**VIT_09s0002g01800 (Acetyltransferase component of pyruvate dehydrogenase complex) in Vitis vinifera**

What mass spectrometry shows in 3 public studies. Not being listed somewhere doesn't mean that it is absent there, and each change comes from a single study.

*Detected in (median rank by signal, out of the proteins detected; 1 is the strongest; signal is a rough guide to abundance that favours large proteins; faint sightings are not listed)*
- berry skin (Vitis vinifera with Vitis labrusca) | #100 of 820 (1 study)
- berry skin | #220 of 1000 (1 study)
- berry skin (Vitis vinifera with Vitis berlandieri with Vitis riparia) | #220 of 1000 (1 study)
- leaf petiole (Vitis vinifera with Grapevine red blotch virus) | #500 of 4000 (1 study)
- leaf | #460 of 2900 (1 study)
- leaf (Vitis vinifera with Grapevine red blotch virus) | #470 of 3000 (1 study)
- young leaf | #500 of 2400 (1 study)
- leaf petiole | #670 of 3900 (1 study)
- young leaf (Vitis vinifera with Grapevine red blotch virus) | #540 of 2400 (1 study)
- berry mesocarp | #750 of 1400 (1 study)